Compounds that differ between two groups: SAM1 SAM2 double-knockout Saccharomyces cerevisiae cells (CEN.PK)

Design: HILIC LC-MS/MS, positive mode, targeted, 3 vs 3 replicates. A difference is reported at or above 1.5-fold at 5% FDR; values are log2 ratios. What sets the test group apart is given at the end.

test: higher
metabolite	log2 ratio	same direction in
Methionine sulfoxide	+4.2	3/3
Methionine	+3.6	3/3
Thymine	+2.3	3/3
Histidine	+2.1	2/2
Glutamine	+1.4	3/3
Pipecolic acid	+1.2	3/3
Cytidine	+1.0	3/3
Tyrosine	+0.9	3/3
Asparagine	+0.8	3/3
Valine	+0.8	3/3
Aspartic acid	+0.7	3/3
Glutamic acid	+0.7	3/3
N-Acetylputrescine	+0.7	3/3
Ornithine	+0.7	3/3

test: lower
compound	log2 ratio	same direction in
1-Methylnicotinamide	-3.8	3/3
Cystathionine	-3.6	3/3
Choline	-2.6	3/3
S-Adenosylhomocysteine	-2.5	3/3
Propionyl-CoA	-2.4	3/3
Betaine	-1.9	3/3
Carnitine	-1.7	3/3
Guanosine	-1.7	3/3
Phosphorylcholine	-1.7	3/3
Glutathione	-1.6	3/3
Guanine	-1.5	3/3
Acetylcarnitine	-1.5	3/3
Glutathione disulfide	-1.3	3/3
Deoxyguanosine	-1.2	3/3
Adenine	-1.2	3/3
5'-Methylthioadenosine	-1.1	3/3
Homoserine	-1.0	3/3
S-Adenosylmethionine	-1.0	3/3
ADMA	-0.8	3/3
Thiamine	-0.7	3/3
NADH	-0.7	3/3

The comparison: 2 h after SAM withdrawal vs 0 h. The yeast strain lacks both SAM synthetases, so it cannot make S-adenosylmethionine from methionine and was grown on SAM supplied in the medium. Cells were washed into SAM-free minimal medium, and those sampled 2 hours later were compared with cells taken before the switch. SAM deprivation serves here as a model of methionine restriction. Polar metabolites were measured by targeted positive-ion HILIC mass spectrometry.

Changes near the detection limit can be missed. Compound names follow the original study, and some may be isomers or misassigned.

Methionine accumulates early because it cannot be converted to SAM, while S-adenosylhomocysteine, cystathionine and the methylation product 1-methylnicotinamide fall steeply. SAM itself is only about halved at this point.